EEFSEC (Eukaryotic elongation factor, selenocysteine-tRNA specific), Chlorocebus sabaeus

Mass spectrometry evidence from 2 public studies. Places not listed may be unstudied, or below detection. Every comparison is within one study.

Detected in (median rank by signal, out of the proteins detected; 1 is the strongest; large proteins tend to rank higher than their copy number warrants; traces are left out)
  Vero E6 cells (Chlorocebus sabaeus with Severe acute respiratory syndrome coronavirus 2) | rank 2200 of 6100 (1 study)
  Vero E6 cells | rank 2600 of 6100 (1 study)
  COS-7 cells | rank 3200 of 7900 (1 study)